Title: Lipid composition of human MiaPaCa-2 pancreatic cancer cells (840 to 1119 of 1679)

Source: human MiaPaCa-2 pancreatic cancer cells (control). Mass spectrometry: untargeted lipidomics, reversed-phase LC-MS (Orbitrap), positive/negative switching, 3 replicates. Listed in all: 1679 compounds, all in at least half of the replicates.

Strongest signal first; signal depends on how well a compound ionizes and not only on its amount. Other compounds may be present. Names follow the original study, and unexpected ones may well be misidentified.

Hex2Cer 36:1;O2; PC 40:9; Cer 17:1;O2/22:0; PI 19:1_20:4; SM 38:0;O2; PG 16:1_18:1; PC 44:3; LPC 22:5; DG 18:0_16:0; Hex3Cer 18:1;O2/26:0; PE O-16:1_16:0; PC O-44:2; TG O-62:5; PC 18:1_24:1; PE 25:0_18:1; Cer 42:0;O2; TG 18:2_18:2_22:6; PC O-18:1_18:1; MePC 38:2; PC O-35:4; CE 23:1.
PC 16:1_22:5; LPC 18:2; PC O-44:5; PC 36:3;O; dMePE 33:1;O2; PC 18:1;O_16:0; PE O-40:3; PC 16:0_20:3; PC O-32:5; PE P-18:1_20:1; PG 18:1_18:1; TG O-62:6; PE 24:0_22:6; BisMePA O-18:2_16:0; DG 15:0_16:0; TG 18:1_17:1_22:6; CL 18:2_14:0_16:1_18:1; TG 7:1;COOH_22:4_22:6; PC 22:6_14:1; BisMePA 14:0_20:5; Hex2Cer 42:3;O2.
PC O-18:3_16:0; Cer 18:0;O/24:0; Cer 20:0;O3/26:0;O; TG O-18:1_16:1_16:1; dMePE O-16:1_22:3; PE 19:0_18:1; PC 26:1_18:1; LPC 28:1; PC 19:1_18:2; PS 18:0_20:3; HexCer 20:1;O2/22:6; PE 20:4_22:0; PC O-40:8; DG 18:1_20:3; HexCer 18:0;O2/16:0; PE 22:1_20:4; DG 18:1_22:1; PC 48:7; CE 18:0; PC 44:6; TG O-16:0_22:4_22:5.
Cer 42:3;O3; ZyE 34:1; PE 18:0p_20:1; SM 32:2;O2; MGDG 14:0_14:0; CE 17:1; PC O-42:7; HexCer 42:3;O2; PC 18:2_16:0;O; PI 18:2_20:4; SM 42:4;O2; PE O-16:0_17:1; PC O-18:0_22:6; MePC 40:1; Cer 18:1;O/24:1; FAHFA 28:0; LPE 17:1; PC 28:1; PE 17:1_16:1; MePC 39:0; PC 18:0_22:4.
Cer 18:0;O2/20:0; PE O-18:1_18:2; PE P-16:1_22:6; DG O-34:3; DG O-32:2; PC 48:6; LSM 20:2;O2; HexCer 16:0;O3/22:5; TG O-16:0_16:1_16:1; TG O-58:0; DG 18:1_22:5; ZyE 33:1; LPE O-24:0; PIP2 O-31:6; TG O-18:1_16:0_18:3; CE 21:1; PC 36:4;O; HexCer 16:0;O2/24:5; DG 14:0_16:0; SM 18:1;O2/21:0; TG O-56:0.
PE 19:0_20:4; HexCer 18:0;O3/20:0; TG 16:1_12:0_18:2; TG 27:0_18:1_18:1; PC 17:1_20:4; MePC 39:1; MePC O-32:2; DG O-40:6; TG 52:9; Hex2Cer 18:1;O3/16:0; LPE O-16:1; dMePE 18:0_18:1; PC O-16:1_17:1; PC 18:1_22:0; HexCer 18:1;O2/14:0 or HexCer 18:0;O3/14:0; PS 36:3; HexCer 18:1;O2/26:2; Hex2Cer 41:2;O2; PC 16:1_12:0; Cer 18:0;O3/25:0; PC 33:0CHO.
PE 18:1_24:2; PS 20:2_18:2; PE 34:1; TG 25:1_18:1_18:2; Cer 35:3;O2; MePC 43:6; PC 16:0_24:1; MePC 37:0; Hex2Cer 17:1;O2/16:0; LPE 16:1; LSM 20:1;O2; Cer 36:1;O2; PA 16:0_16:0; PE 18:0_22:3; DG 18:0_17:0; TG O-16:0_16:1_22:6; PC 30:2; Hex3Cer 40:1;O2; PE 19:1_20:4; PC 43:5; TG O-54:0.
PC O-14:1_18:1; TG 19:0_18:1_22:4; TG 30:1_18:1_18:1; PC 38:0; Hex2Cer 17:0;O3/16:0; Hex3Cer 18:1;O2/22:0; MePC 36:1; Cer 18:0;O/24:1; PC O-39:1; TG 18:2;O5_16:1_19:0; LPC O-18:2; PC O-16:0_22:2; TG O-12:0_6:0_18:0; Hex2Cer 18:1;O2/20:0; PC 48:5; Hex3Cer 42:3;O2; CAR 18:2; PC 36:4;O2; TG 18:1_18:1_22:3; HexCer 18:0;O2/24:0; PE 15:0_16:0.
Hex2Cer 18:0;O2/16:0; PE O-18:1_20:1; PC O-32:4; Cer 44:0;O4; PC 36:2;O2; PC 43:7 or PE 24:1_22:6; TG 26:1_18:1_22:4; PE O-20:1_20:4; SM 18:1;O2/21:1; PC O-18:0_22:5; PA O-36:1; PC 22:5_20:4; TG 12:0_16:1_16:1; TG O-55:1; PE 16:1_22:5; PC O-16:1_18:2; Hex2Cer 18:1;O2/22:1; CmE 22:3; PE 22:4_20:4 or PE 18:1_22:4; PE 16:1_20:5; LPE 24:1.
ZyE 18:1; PC 20:3_20:4; PC O-34:6; PC 18:1_22:2; DG 16:1_18:2; PC O-37:0; PE 22:5_22:6; DG O-25:1: found in 2 of 3; TG O-46:1; SM 42:2;O3; Cer 18:0;O3/19:0; HexCer 14:1;O2/22:5; PE-NMe2 42:3; PC 41:5; PE 18:1_21:1; CAR 18:0; PI 18:0_22:5; SM 42:4;O3; PG 19:1_16:0; ZyE 22:6; MePC O-43:2.
ZyE 19:1; PS O-36:3; PI 17:1_18:1; Cer 44:2;O2; PEt 41:4; PS 26:1_18:1; TG 25:0_16:0_16:0; TG 27:1_18:1_18:2; SM 18:2;O2/18:3; PC O-18:1_22:4; PC O-37:2; PC O-14:1_22:4; PE P-16:0_17:1; HexCer 17:1;O2/16:0 or HexCer 17:0;O3/16:0; PC 36:2;O; TG O-57:2; MePC O-36:4; HexCer 22:0;O2/20:4; Cer 18:1;O2/24:0;O; MePC O-41:4; PE O-42:2.
HexCer 41:2;O2; TG 16:1_22:5_22:6; PS 16:0_22:6; TG 16:1_17:1_20:4; PE 17:1_20:4; PC 20:0_16:0; PI 18:0_20:1; PI 16:1_20:4; PC O-35:3; PG 16:0_20:4; dMePE 20:1_20:3; CmE 28:1; PC O-41:5; PC 11:0_22:6; PC 18:1_21:1; PE O-16:1_20:3; MePC O-37:0; SM 36:4;O2; PE O-18:1_16:0; LPC 20:1; PA 18:1_14:0.
TG 28:0_18:0_18:1; MePC O-30:3; PC 44:7; CE 28:0; PC O-33:2; HexCer 18:2;O2/16:0; TG 26:1_18:1_24:0; PC O-12:1_22:6; Cer 18:0;O3/24:0;O; Hex2Cer 18:1;O2/26:2; PC 26:0; TG 14:0_16:1_18:3; TG 26:1_16:0_24:1; SM 40:1;O3; PS 18:1_21:1; MePC O-39:1; PC 42:11; HexCer 16:0;O2/24:4; DG 15:0_18:1; PC 22:5_21:1; CL 18:1_16:1_16:1_18:1.
DG 18:0_22:4; PC 30:3; Hex2Cer 43:1;O2; TG 18:2;O2_16:0_16:0; PI 16:1_16:1; CmE 28:0; PC O-20:0_18:1.